**ANKRD18B, Ankyrin repeat domain-containing protein 18B, Homo sapiens**

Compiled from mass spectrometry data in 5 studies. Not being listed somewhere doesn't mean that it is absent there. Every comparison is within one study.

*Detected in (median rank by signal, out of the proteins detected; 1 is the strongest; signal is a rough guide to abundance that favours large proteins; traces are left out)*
• ovarian tumor; no. 1600 of 8900 (1 study)
• heart left ventricle; no. 1900 of 4000 (2 studies, 1600 to 2100)
• neuroepithelial stem cells; no. 1900 of 3200 (1 study)
• kidney tubular epithelial cells; no. 5400 of 9200 (1 study)